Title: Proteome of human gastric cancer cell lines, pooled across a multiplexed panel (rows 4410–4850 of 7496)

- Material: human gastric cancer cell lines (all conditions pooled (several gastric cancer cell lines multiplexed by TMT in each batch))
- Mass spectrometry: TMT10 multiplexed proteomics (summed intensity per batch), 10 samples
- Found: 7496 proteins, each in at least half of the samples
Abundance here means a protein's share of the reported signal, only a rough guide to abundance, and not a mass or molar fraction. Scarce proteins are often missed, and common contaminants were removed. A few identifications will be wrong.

Gene,Protein name,Share (ppm),Seen in
ATG9A,Autophagy-related protein 9A,6.5,10/10
COMMD8,COMM domain-containing protein 8,6.5,9/10
TRMT2A,tRNA (uracil-5-)-methyltransferase homolog A,6.5,10/10
CASP3,Caspase-3,6.5,10/10
TCIRG1,V-type proton ATPase 116 kDa subunit a 3,6.5,10/10
ARHGEF12,Rho guanine nucleotide exchange factor 12,6.5,10/10
PSMG3,Proteasome assembly chaperone 3,6.5,10/10
BACC1,BPTF-associated chromatin complex component 1,6.5,10/10
COMMD3,COMM domain-containing protein 3,6.5,9/10
POLR3C,DNA-directed RNA polymerase III subunit RPC3,6.4,10/10
NF1,Neurofibromin,6.4,10/10
CAAP1,Caspase activity and apoptosis inhibitor 1,6.4,10/10
WAC,WW domain-containing adapter protein with coiled-coil,6.4,10/10
RRAGA/RRAGB,Ras-related GTP-binding protein A,6.4,10/10
TPRN,Taperin,6.4,10/10
RPTOR,Regulatory-associated protein of mTOR,6.4,10/10
WDR87,WD repeat-containing protein 87,6.4,10/10
CCDC97,Coiled-coil domain-containing protein 97,6.4,10/10
TRAF2,TNF receptor-associated factor 2,6.4,10/10
FOXK2,Forkhead box protein K2,6.4,10/10
BICD2,Protein bicaudal D homolog 2,6.4,10/10
FAM210A,Protein FAM210A,6.4,10/10
ERI3,ERI1 exoribonuclease 3,6.4,10/10
OARD1,ADP-ribose glycohydrolase OARD1,6.4,9/10
ZGPAT,Zinc finger CCCH-type with G patch domain-containing protein,6.4,10/10
OGFOD1,Prolyl 3-hydroxylase OGFOD1,6.4,10/10
C5orf24,UPF0461 protein C5orf24,6.4,10/10
CHCHD4,Mitochondrial intermembrane space import and assembly protein 40,6.4,10/10
RNF214,RING finger protein 214,6.4,10/10
PPP2R5C,Serine/threonine-protein phosphatase 2A 56 kDa regulatory subunit gamma isoform,6.4,10/10
GDPD3,Lysophospholipase D GDPD3,6.3,10/10
ATG5,Autophagy protein 5,6.3,10/10
ZC3HC1,Zinc finger C3HC-type protein 1,6.3,10/10
MST1R,Macrophage-stimulating protein receptor,6.3,10/10
GPR107,Protein GPR107,6.3,10/10
IGF2,Insulin-like growth factor 2,6.3,7/10
RIC8B,Chaperone Ric-8B,6.3,8/10
COQ7,"NADPH-dependent 3-demethoxyubiquinone 3-hydroxylase, mitochondrial",6.3,10/10
CCN1,CCN family member 1,6.3,10/10
ZNF217,Zinc finger protein 217,6.3,10/10
CADM4,Cell adhesion molecule 4,6.3,10/10
BUB1,Mitotic checkpoint serine/threonine-protein kinase BUB1,6.3,10/10
ESRP2,Epithelial splicing regulatory protein 2,6.3,10/10
ZNF787,Zinc finger protein 787,6.3,10/10
PSEN1,Presenilin-1,6.3,10/10
DERL2,Derlin-2,6.3,10/10
DHX33,ATP-dependent RNA helicase DHX33,6.3,10/10
DAAM1,Disheveled-associated activator of morphogenesis 1,6.3,9/10
PRKAR1B,cAMP-dependent protein kinase type I-beta regulatory subunit,6.2,10/10
HSPA13,Heat shock 70 kDa protein 13,6.2,10/10
MRPS21,Small ribosomal subunit protein bS21m,6.2,10/10
MTFP1,Mitochondrial fission process protein 1,6.2,10/10
SNAPIN,SNARE-associated protein Snapin,6.2,10/10
SLIT1,Slit homolog 1 protein,6.2,10/10
ACOT11,Acyl-coenzyme A thioesterase 11,6.2,9/10
KMT2D,Histone-lysine N-methyltransferase 2D,6.2,10/10
SFXN4,Sideroflexin-4,6.2,10/10
DHPS,Deoxyhypusine synthase,6.2,10/10
LMCD1,LIM and cysteine-rich domains protein 1,6.2,8/10
COQ8B,"Atypical kinase COQ8B, mitochondrial",6.2,10/10
CD274,Programmed cell death 1 ligand 1,6.2,10/10
NFYA,Nuclear transcription factor Y subunit alpha,6.2,10/10
MED21,Mediator of RNA polymerase II transcription subunit 21,6.2,10/10
SMARCA1,SWI/SNF-related matrix-associated actin-dependent regulator of chromatin subfamily A member 1,6.2,10/10
RAD18,E3 ubiquitin-protein ligase RAD18,6.2,10/10
MYO5A,Unconventional myosin-Va,6.1,10/10
MRTFB,Myocardin-related transcription factor B,6.1,10/10
TM7SF2,Delta(14)-sterol reductase TM7SF2,6.1,10/10
AXL,Tyrosine-protein kinase receptor UFO,6.1,10/10
ZFP36L2,mRNA decay activator protein ZFP36L2,6.1,10/10
TPBG,Trophoblast glycoprotein,6.1,10/10
INTS2,Integrator complex subunit 2,6.1,10/10
RAB12,Ras-related protein Rab-12,6.1,10/10
RELCH,RAB11-binding protein RELCH,6.1,10/10
POLR2L,"DNA-directed RNA polymerases I, II, and III subunit RPABC5",6.1,10/10
KALRN,Kalirin,6.1,10/10
MIOS,GATOR2 complex protein MIOS,6.1,10/10
MEAK7,MTOR-associated protein MEAK7,6.1,10/10
NDC80,Kinetochore protein NDC80 homolog,6.1,10/10
CDCA5,Sororin,6.1,10/10
SLC25A32,Solute carrier family 25 member 32,6.1,10/10
YIF1A,Protein YIF1A,6.1,10/10
SHPK,Sedoheptulokinase,6.1,10/10
SPPL2A,Signal peptide peptidase-like 2A,6.1,10/10
HSDL1,Inactive hydroxysteroid dehydrogenase-like protein 1,6.1,10/10
DCTN6,Dynactin subunit 6,6.1,10/10
ZDHHC5,Palmitoyltransferase ZDHHC5,6.1,10/10
GPR89B/GPR89A,Golgi pH regulator B,6.1,10/10
ITGA1,Integrin alpha-1,6,7/10
LRCH4,Leucine-rich repeat and calponin homology domain-containing protein 4,6,10/10
UXS1,UDP-glucuronic acid decarboxylase 1,6,10/10
FHIP2A,FHF complex subunit HOOK interacting protein 2A,6,10/10
TOPBP1,DNA topoisomerase 2-binding protein 1,6,10/10
TMEM63A,Mechanosensitive cation channel TMEM63A,6,10/10
GNAI1,Guanine nucleotide-binding protein G(i) subunit alpha-1,6,10/10
HPGD,15-hydroxyprostaglandin dehydrogenase [NAD(+)],6,10/10
SLC52A2,"Solute carrier family 52, riboflavin transporter, member 2",6,10/10
MSH3,DNA mismatch repair protein Msh3,6,10/10
VILL,Villin-like protein,6,10/10
ZNF512,Zinc finger protein 512,6,10/10
SLC38A10,Solute carrier family 38 member 10,6,10/10
NUF2,Kinetochore protein Nuf2,6,9/10
APOBEC3B,DNA dC->dU-editing enzyme APOBEC-3B,6,10/10
GGA2,ADP-ribosylation factor-binding protein GGA2,6,9/10
CCDC59,Thyroid transcription factor 1-associated protein 26,6,10/10
GGCX,Vitamin K-dependent gamma-carboxylase,6,10/10
B4GALT5,"Beta-1,4-galactosyltransferase 5",6,10/10
ZNF281,Zinc finger protein 281,6,10/10
C1D,Nuclear nucleic acid-binding protein C1D,6,10/10
A2ML1,Alpha-2-macroglobulin-like protein 1,5.9,9/10
MT-ND1,NADH-ubiquinone oxidoreductase chain 1,5.9,10/10
HSD17B8,(3R)-3-hydroxyacyl-CoA dehydrogenase,5.9,10/10
PHF8,Histone lysine demethylase PHF8,5.9,10/10
NMNAT1,Nicotinamide/nicotinic acid mononucleotide adenylyltransferase 1,5.9,10/10
PISD,"Phosphatidylserine decarboxylase proenzyme, mitochondrial",5.9,10/10
LAMA2,Laminin subunit alpha-2,5.9,6/10
THBD,Thrombomodulin,5.9,8/10
FAM76B,Protein FAM76B,5.9,10/10
SMAD4,Mothers against decapentaplegic homolog 4,5.9,10/10
CHRAC1,Chromatin accessibility complex protein 1,5.9,10/10
INIP,SOSS complex subunit C,5.9,10/10
HGFAC,Hepatocyte growth factor activator serine protease,5.9,10/10
TTF2,Transcription termination factor 2,5.9,10/10
COX19,Cytochrome c oxidase assembly protein COX19,5.9,10/10
MED10,Mediator of RNA polymerase II transcription subunit 10,5.9,10/10
PTPRA,Receptor-type tyrosine-protein phosphatase alpha,5.9,10/10
JTB,Protein JTB,5.9,10/10
MTUS1,Microtubule-associated tumor suppressor 1,5.9,10/10
NRM,Nurim,5.8,10/10
TMEM63B,Mechanosensitive cation channel TMEM63B,5.8,10/10
PLCH1,"1-phosphatidylinositol 4,5-bisphosphate phosphodiesterase eta-1",5.8,10/10
KIAA1143,Uncharacterized protein KIAA1143,5.8,10/10
FAM177A1,Protein FAM177A1,5.8,10/10
ATG16L1,Autophagy-related protein 16-1,5.8,10/10
BCKDHB,"2-oxoisovalerate dehydrogenase subunit beta, mitochondrial",5.8,10/10
PDE3B,"cGMP-inhibited 3',5'-cyclic phosphodiesterase 3B",5.8,10/10
CYB561,Transmembrane ascorbate-dependent reductase CYB561,5.8,10/10
HSD17B7,3-keto-steroid reductase/17-beta-hydroxysteroid dehydrogenase 7,5.8,10/10
PARP2,Poly [ADP-ribose] polymerase 2,5.8,10/10
PDK1,"[Pyruvate dehydrogenase (acetyl-transferring)] kinase isozyme 1, mitochondrial",5.8,10/10
MPV17,Mitochondrial inner membrane protein Mpv17,5.8,9/10
SPAG5,Sperm-associated antigen 5,5.8,10/10
SLC29A1,Equilibrative nucleoside transporter 1,5.8,10/10
ATE1,Arginyl-tRNA--protein transferase 1,5.8,10/10
PIP4P1,"Type 1 phosphatidylinositol 4,5-bisphosphate 4-phosphatase",5.8,10/10
DCP1A,mRNA-decapping enzyme 1A,5.8,10/10
PDZK1/PDZK1P1,Na(+)/H(+) exchange regulatory cofactor NHE-RF3,5.8,10/10
ATPAF2,ATP synthase mitochondrial F1 complex assembly factor 2,5.7,10/10
TJP3,Tight junction protein ZO-3,5.7,10/10
EXOC6,Exocyst complex component 6,5.7,10/10
ITGA5,Integrin alpha-5,5.7,10/10
NSMCE3,Non-structural maintenance of chromosomes element 3 homolog,5.7,10/10
TMBIM1,Protein lifeguard 3,5.7,10/10
PIK3R4,Phosphoinositide 3-kinase regulatory subunit 4,5.7,10/10
ERCC6L,DNA excision repair protein ERCC-6-like,5.7,10/10
OTULIN,Ubiquitin thioesterase otulin,5.7,10/10
SLC35A3,UDP-N-acetylglucosamine transporter,5.7,10/10
MID1,E3 ubiquitin-protein ligase Midline-1,5.7,10/10
TYMS,Thymidylate synthase,5.7,10/10
KEAP1,Kelch-like ECH-associated protein 1,5.7,10/10
PCNT,Pericentrin,5.7,10/10
EXPH5,Exophilin-5,5.7,9/10
FOSL1,Fos-related antigen 1,5.6,10/10
C3,Complement C3,5.6,10/10
S100A8,Protein S100-A8,5.6,9/10
ST7,Suppressor of tumorigenicity 7 protein,5.6,10/10
TAF4,Transcription initiation factor TFIID subunit 4,5.6,10/10
CDKN2AIPNL,CDKN2AIP N-terminal-like protein,5.6,10/10
PIP4K2B,Phosphatidylinositol 5-phosphate 4-kinase type-2 beta,5.6,10/10
RNF149,E3 ubiquitin-protein ligase RNF149,5.6,10/10
MTARC1,Mitochondrial amidoxime-reducing component 1,5.6,9/10
WDR48,WD repeat-containing protein 48,5.6,10/10
ACTR1B,Beta-centractin,5.6,10/10
INTS9,Integrator complex subunit 9,5.6,10/10
PRR12,Proline-rich protein 12,5.6,10/10
METTL16,RNA N(6)-adenosine-methyltransferase METTL16,5.6,10/10
PRKRIP1,PRKR-interacting protein 1,5.6,10/10
ELMO3,Engulfment and cell motility protein 3,5.6,10/10
DOCK6,Dedicator of cytokinesis protein 6,5.6,10/10
DLGAP5,Disks large-associated protein 5,5.6,10/10
MGAT5,"Alpha-1,6-mannosylglycoprotein 6-beta-N-acetylglucosaminyltransferase A",5.6,10/10
C1orf122,Uncharacterized protein C1orf122,5.6,10/10
PLEKHA7,Pleckstrin homology domain-containing family A member 7,5.6,10/10
ITSN1,Intersectin-1,5.5,10/10
PXMP2,Peroxisomal membrane protein 2,5.5,10/10
ELP2,Elongator complex protein 2,5.5,10/10
TMEM161A,Transmembrane protein 161A,5.5,10/10
ESS2,Splicing factor ESS-2 homolog,5.5,10/10
ACAD10,Acyl-CoA dehydrogenase family member 10,5.5,10/10
SUDS3,Sin3 histone deacetylase corepressor complex component SDS3,5.5,10/10
SHCBP1,SHC SH2 domain-binding protein 1,5.5,10/10
PANK4,4'-phosphopantetheine phosphatase,5.5,10/10
NAXD,ATP-dependent (S)-NAD(P)H-hydrate dehydratase,5.5,10/10
ATR,Serine/threonine-protein kinase ATR,5.5,10/10
PTGIS,Prostacyclin synthase,5.5,10/10
CDC20,Cell division cycle protein 20 homolog,5.5,10/10
NOTCH2,Neurogenic locus notch homolog protein 2,5.5,10/10
KIF20B,Kinesin-like protein KIF20B,5.5,10/10
TMEM68,DGAT1/2-independent enzyme synthesizing storage lipids,5.5,10/10
CREBBP,CREB-binding protein,5.5,10/10
QKI,KH domain-containing RNA-binding protein QKI,5.5,9/10
PRSS8,Prostasin,5.5,9/10
KIN,DNA/RNA-binding protein KIN17,5.5,10/10
ABCB6,ATP-binding cassette sub-family B member 6,5.5,10/10
AKAP17A,A-kinase anchor protein 17A,5.5,10/10
TEAD3,Transcriptional enhancer factor TEF-5,5.5,10/10
FARS2,"Phenylalanine--tRNA ligase, mitochondrial",5.4,10/10
POLA2,DNA polymerase alpha subunit B,5.4,10/10
TSC22D1,TSC22 domain family protein 1,5.4,10/10
LRCH1,Leucine-rich repeat and calponin homology domain-containing protein 1,5.4,10/10
STRIP1,Striatin-interacting protein 1,5.4,10/10
FMNL1,Formin-like protein 1,5.4,9/10
BCL7C,B-cell CLL/lymphoma 7 protein family member C,5.4,9/10
DICER1,Endoribonuclease Dicer,5.4,10/10
C7orf25,UPF0415 protein C7orf25,5.4,10/10
UBL7,Ubiquitin-like protein 7,5.4,10/10
OSBPL2,Oxysterol-binding protein-related protein 2,5.4,10/10
EIF4EBP2,Eukaryotic translation initiation factor 4E-binding protein 2,5.4,9/10
MBD1,Methyl-CpG-binding domain protein 1,5.4,10/10
ATP9A,Probable phospholipid-transporting ATPase IIA,5.4,10/10
DDX60,Probable ATP-dependent RNA helicase DDX60,5.4,10/10
CEPT1,Choline/ethanolaminephosphotransferase 1,5.4,10/10
DNM1,Dynamin-1,5.4,10/10
ETNK1,Ethanolamine kinase 1,5.4,9/10
YEATS4,YEATS domain-containing protein 4,5.4,10/10
BRD7,Bromodomain-containing protein 7,5.3,10/10
CDCA2,Cell division cycle-associated protein 2,5.3,10/10
MMTAG2,Multiple myeloma tumor-associated protein 2,5.3,10/10
COMMD4,COMM domain-containing protein 4,5.3,10/10
TTC13,Tetratricopeptide repeat protein 13,5.3,10/10
SEPTIN6,Septin-6,5.3,10/10
TRMU,Mitochondrial tRNA-specific 2-thiouridylase 1,5.3,10/10
URI1,Unconventional prefoldin RPB5 interactor 1,5.3,10/10
TSEN34,tRNA-splicing endonuclease subunit Sen34,5.3,10/10
ANK1,Ankyrin-1,5.3,10/10
UBE2D1/UBE2D4,Ubiquitin-conjugating enzyme E2 D1,5.3,10/10
APTX,Aprataxin,5.3,10/10
CFAP298,Cilia- and flagella-associated protein 298,5.3,10/10
CFB,Complement factor B,5.3,7/10
PIK3C3,Phosphatidylinositol 3-kinase catalytic subunit type 3,5.3,10/10
RETREG3,Reticulophagy regulator 3,5.3,10/10
HMMR,Hyaluronan mediated motility receptor,5.3,10/10
TTC27,Tetratricopeptide repeat protein 27,5.3,10/10
PHKB,Phosphorylase b kinase regulatory subunit beta,5.3,10/10
COA1,Cytochrome c oxidase assembly factor 1 homolog,5.3,10/10
SP3,Transcription factor Sp3,5.2,10/10
SLAIN2,SLAIN motif-containing protein 2,5.2,10/10
MRGBP,MRG/MORF4L-binding protein,5.2,10/10
CNNM3,Metal transporter CNNM3,5.2,10/10
NEDD1,Protein NEDD1,5.2,10/10
GPAT3,Glycerol-3-phosphate acyltransferase 3,5.2,10/10
ZNF830,Zinc finger protein 830,5.2,10/10
NUDT1,Oxidized purine nucleoside triphosphate hydrolase,5.2,10/10
FYCO1,FYVE and coiled-coil domain-containing protein 1,5.2,10/10
AP1S1,AP-1 complex subunit sigma-1A,5.2,10/10
ABCB8,Mitochondrial potassium channel ATP-binding subunit,5.2,10/10
RSRC2,Arginine/serine-rich coiled-coil protein 2,5.2,10/10
ARAP1,"Arf-GAP with Rho-GAP domain, ANK repeat and PH domain-containing protein 1",5.2,10/10
ZBTB8OS,Protein archease,5.2,10/10
CHUK,Inhibitor of nuclear factor kappa-B kinase subunit alpha,5.2,10/10
FANCD2,Fanconi anemia group D2 protein,5.2,10/10
MGAM2,Probable maltase-glucoamylase 2,5.2,10/10
SS18,Protein SSXT,5.2,10/10
PDCD2L,Programmed cell death protein 2-like,5.2,10/10
EEPD1,Endonuclease/exonuclease/phosphatase family domain-containing protein 1,5.2,10/10
UXT,Protein UXT,5.2,10/10
RABEP2,Rab GTPase-binding effector protein 2,5.2,10/10
GCC1,GRIP and coiled-coil domain-containing protein 1,5.2,10/10
USF2,Upstream stimulatory factor 2,5.2,10/10
OSBPL11,Oxysterol-binding protein-related protein 11,5.2,10/10
KAT2A,Histone acetyltransferase KAT2A,5.2,10/10
NADSYN1,Glutamine-dependent NAD(+) synthetase,5.2,10/10
CDC123,Translation initiation factor eIF2 assembly protein,5.2,9/10
STX17,Syntaxin-17,5.2,10/10
RABIF,Guanine nucleotide exchange factor MSS4,5.2,10/10
RLIG1,RNA ligase 1,5.2,10/10
TAB1,TGF-beta-activated kinase 1 and MAP3K7-binding protein 1,5.2,10/10
INTS8,Integrator complex subunit 8,5.2,10/10
SPAG7,Sperm-associated antigen 7,5.2,10/10
ATP11A,Phospholipid-transporting ATPase IH,5.2,10/10
NSMCE4A,Non-structural maintenance of chromosomes element 4 homolog A,5.2,10/10
MAP1A,Microtubule-associated protein 1A,5.2,8/10
ABLIM3,Actin-binding LIM protein 3,5.2,10/10
TSPAN6,Tetraspanin-6,5.1,10/10
SDSL,Serine dehydratase-like,5.1,10/10
DMXL2,DmX-like protein 2,5.1,9/10
HMGCR,3-hydroxy-3-methylglutaryl-coenzyme A reductase,5.1,10/10
FGD4,"FYVE, RhoGEF and PH domain-containing protein 4",5.1,10/10
VPS72,Vacuolar protein sorting-associated protein 72 homolog,5.1,10/10
HERC4,Probable E3 ubiquitin-protein ligase HERC4,5.1,10/10
ADGRG1,Adhesion G-protein coupled receptor G1,5.1,10/10
CD58,Lymphocyte function-associated antigen 3,5.1,10/10
DIS3L2,DIS3-like exonuclease 2,5.1,10/10
FAM169A,Soluble lamin-associated protein of 75 kDa,5.1,10/10
ZBTB11,Zinc finger and BTB domain-containing protein 11,5.1,10/10
HLA-DRA,"HLA class II histocompatibility antigen, DR alpha chain",5.1,7/10
MAP3K20,Mitogen-activated protein kinase kinase kinase 20,5.1,10/10
KIDINS220,Kinase D-interacting substrate of 220 kDa,5.1,10/10
ARFRP1,ADP-ribosylation factor-related protein 1,5.1,10/10
TANC1,Protein TANC1,5.1,10/10
DERPC,Decreased expression in renal and prostate cancer protein,5.1,10/10
PDE4DIP,Myomegalin,5.1,10/10
TTYH3,Protein tweety homolog 3,5.1,10/10
CASP4,Caspase-4,5.1,10/10
PSMG4,Proteasome assembly chaperone 4,5.1,10/10
NOPCHAP1,NOP protein chaperone 1,5.1,10/10
MED20,Mediator of RNA polymerase II transcription subunit 20,5.1,9/10
ARHGAP35,Rho GTPase-activating protein 35,5.1,10/10
POGLUT2,Protein O-glucosyltransferase 2,5.1,10/10
MON2,Protein MON2 homolog,5,10/10
GCAT,"2-amino-3-ketobutyrate coenzyme A ligase, mitochondrial",5,10/10
HDDC2,5'-deoxynucleotidase HDDC2,5,10/10
KDM5C,Lysine-specific demethylase 5C,5,10/10
USP4,Ubiquitin carboxyl-terminal hydrolase 4,5,9/10
TARBP2,RISC-loading complex subunit TARBP2,5,10/10
MYO7B,Unconventional myosin-VIIb,5,8/10
NFIX,Nuclear factor 1 X-type,5,10/10
SNRNP27,U4/U6.U5 small nuclear ribonucleoprotein 27 kDa protein,5,10/10
RRAGC/RRAGD,Ras-related GTP-binding protein C,5,10/10
COMMD10,COMM domain-containing protein 10,5,10/10
HOOK2,Protein Hook homolog 2,5,10/10
KLC4,Kinesin light chain 4,5,10/10
A1CF,APOBEC1 complementation factor,5,8/10
CKAP2,Cytoskeleton-associated protein 2,5,10/10
KLK10,Kallikrein-10,5,7/10
CAP2,Adenylyl cyclase-associated protein 2,5,10/10
STEAP1,STEAP1 protein,5,9/10
GPALPP1,GPALPP motifs-containing protein 1,5,10/10
AGPAT1,1-acyl-sn-glycerol-3-phosphate acyltransferase alpha,5,10/10
RHOT1,Mitochondrial Rho GTPase 1,5,10/10
NABP2,SOSS complex subunit B1,5,8/10
PEX5,Peroxisomal targeting signal 1 receptor,5,10/10
ZNF280C,Zinc finger protein 280C,5,10/10
FKBP14,Peptidyl-prolyl cis-trans isomerase FKBP14,5,10/10
ALDH1A2,Retinal dehydrogenase 2,4.9,9/10
RPUSD2,Pseudouridylate synthase RPUSD2,4.9,10/10
ANKRD17,Ankyrin repeat domain-containing protein 17,4.9,10/10
CD320,CD320 antigen,4.9,10/10
QSOX1,Sulfhydryl oxidase 1,4.9,10/10
MELTF,Melanotransferrin,4.9,10/10
GXYLT1,Glucoside xylosyltransferase 1,4.9,10/10
VPS13A,Intermembrane lipid transfer protein VPS13A,4.9,10/10
PPP4R3B,Serine/threonine-protein phosphatase 4 regulatory subunit 3B,4.9,10/10
MED28,Mediator of RNA polymerase II transcription subunit 28,4.9,10/10
PGM5,Phosphoglucomutase-like protein 5,4.9,10/10
SNIP1,Smad nuclear-interacting protein 1,4.9,10/10
ARHGAP27,Rho GTPase-activating protein 27,4.9,10/10
YTHDC2,3'-5' RNA helicase YTHDC2,4.9,10/10
SELENOT,Thioredoxin reductase-like selenoprotein T,4.9,10/10
WBP4,WW domain-binding protein 4,4.9,10/10
DLGAP4,Disks large-associated protein 4,4.9,10/10
DOCK5,Dedicator of cytokinesis protein 5,4.9,10/10
CA13,Carbonic anhydrase 13,4.9,10/10
MAPKAPK3,MAP kinase-activated protein kinase 3,4.9,10/10
CLDN7,Claudin-7,4.8,10/10
HLA-E,"HLA class I histocompatibility antigen, alpha chain E",4.8,10/10
LTN1,E3 ubiquitin-protein ligase listerin,4.8,10/10
VEZT,Vezatin,4.8,10/10
FBXO2,F-box only protein 2,4.8,10/10
USP19,Ubiquitin carboxyl-terminal hydrolase 19,4.8,10/10
GIT2,ARF GTPase-activating protein GIT2,4.8,10/10
IFT27,Intraflagellar transport protein 27 homolog,4.8,10/10
TAOK3,Serine/threonine-protein kinase TAO3,4.8,10/10
HELZ2,3'-5' exoribonuclease HELZ2,4.8,10/10
B4GALT4,"Beta-1,4-galactosyltransferase 4",4.8,10/10
SDR39U1,Epimerase family protein SDR39U1,4.8,10/10
RSBN1,Lysine-specific demethylase 9,4.8,10/10
ZNF644,Zinc finger protein 644,4.8,10/10
TUT7,Terminal uridylyltransferase 7,4.8,10/10
SLC7A11,Cystine/glutamate transporter,4.8,10/10
GLT8D1,Glycosyltransferase 8 domain-containing protein 1,4.8,10/10
TTC17,Tetratricopeptide repeat protein 17,4.8,10/10
PLEKHF2,Pleckstrin homology domain-containing family F member 2,4.8,10/10
TSSC4,U5 small nuclear ribonucleoprotein TSSC4,4.7,10/10
EFR3A,Protein EFR3 homolog A,4.7,10/10
SIRT1,NAD-dependent protein deacetylase sirtuin-1,4.7,10/10
BCL9L,B-cell CLL/lymphoma 9-like protein,4.7,10/10
NUBP1,Cytosolic Fe-S cluster assembly factor NUBP1,4.7,10/10
JAG1,Protein jagged-1,4.7,9/10
MCRS1,Microspherule protein 1,4.7,10/10
ZFYVE16,Zinc finger FYVE domain-containing protein 16,4.7,10/10
NEDD4,E3 ubiquitin-protein ligase NEDD4,4.7,10/10
CCNA2,Cyclin-A2,4.7,10/10
YJU2,Splicing factor YJU2,4.7,10/10
KCTD5,BTB/POZ domain-containing protein KCTD5,4.7,10/10
BCL2L1,Bcl-2-like protein 1,4.7,10/10
FBXL18,F-box/LRR-repeat protein 18,4.7,10/10
ELAPOR1,Endosome/lysosome-associated apoptosis and autophagy regulator 1,4.7,9/10
USP28,Ubiquitin carboxyl-terminal hydrolase 28,4.7,10/10
SERINC1,Serine incorporator 1,4.7,10/10
UIMC1,BRCA1-A complex subunit RAP80,4.7,10/10
MED6,Mediator of RNA polymerase II transcription subunit 6,4.7,10/10
STEEP1,STING ER exit protein,4.7,10/10
INTS5,Integrator complex subunit 5,4.7,10/10
DAPK3,Death-associated protein kinase 3,4.7,10/10
PEX1,Peroxisomal ATPase PEX1,4.7,10/10
DGKA,Diacylglycerol kinase alpha,4.7,10/10
RNF5,E3 ubiquitin-protein ligase RNF5,4.7,10/10
NEO1,Neogenin,4.7,10/10
CHMP7,Charged multivesicular body protein 7,4.7,10/10
ZNF428,Zinc finger protein 428,4.7,10/10
MPC1,Mitochondrial pyruvate carrier 1,4.7,9/10
PLPP2,Phospholipid phosphatase 2,4.7,10/10
AFG2B,ATPase family gene 2 protein homolog B,4.7,10/10
RABGGTB,Geranylgeranyl transferase type-2 subunit beta,4.7,10/10
CASC3,Protein CASC3,4.7,10/10
CHEK2,Serine/threonine-protein kinase Chk2,4.7,10/10
SPATS2,Spermatogenesis-associated serine-rich protein 2,4.6,10/10
ADPRS,ADP-ribosylhydrolase ARH3,4.6,10/10
CRYZL1,Quinone oxidoreductase-like protein 1,4.6,10/10
INTS11,Integrator complex subunit 11,4.6,10/10
ATP8B1,Phospholipid-transporting ATPase IC,4.6,10/10
ZCCHC3,Zinc finger CCHC domain-containing protein 3,4.6,10/10
BRD1,Bromodomain-containing protein 1,4.6,10/10
AHR,Aryl hydrocarbon receptor,4.6,10/10
PARG,Poly(ADP-ribose) glycohydrolase,4.6,10/10
TMBIM6,Bax inhibitor 1,4.6,10/10
MAGEC1,Melanoma-associated antigen C1,4.6,9/10
NKAP,NF-kappa-B-activating protein,4.6,10/10
TRAPPC1,Trafficking protein particle complex subunit 1,4.6,8/10
ABI2,Abl interactor 2,4.6,9/10
MALSU1,Mitochondrial assembly of ribosomal large subunit protein 1,4.6,10/10
HMGN5,High mobility group nucleosome-binding domain-containing protein 5,4.6,8/10
CLN6,Ceroid-lipofuscinosis neuronal protein 6,4.6,10/10
NAA20,N-alpha-acetyltransferase 20,4.6,10/10
PDLIM4,PDZ and LIM domain protein 4,4.6,9/10
BEND3,BEN domain-containing protein 3,4.6,10/10
TAF9B,Transcription initiation factor TFIID subunit 9B,4.6,10/10
CREB1,Cyclic AMP-responsive element-binding protein 1,4.6,10/10
MAU2,MAU2 chromatid cohesion factor homolog,4.6,10/10
SMARCAD1,SWI/SNF-related matrix-associated actin-dependent regulator of chromatin subfamily A containing DEAD/H box 1,4.6,10/10
SPRYD7,SPRY domain-containing protein 7,4.6,10/10
SLC37A4,Glucose-6-phosphate exchanger SLC37A4,4.6,10/10
LAPTM4A,Lysosomal-associated transmembrane protein 4A,4.6,10/10
ZHX1,Zinc fingers and homeoboxes protein 1,4.5,10/10
LENG8,Leukocyte receptor cluster member 8,4.5,10/10
BSDC1,BSD domain-containing protein 1,4.5,10/10
DLG3,Disks large homolog 3,4.5,10/10
COA5,Cytochrome c oxidase assembly factor 5,4.5,10/10
RDH10,Retinol dehydrogenase 10,4.5,10/10
GLS2,"Glutaminase liver isoform, mitochondrial",4.5,9/10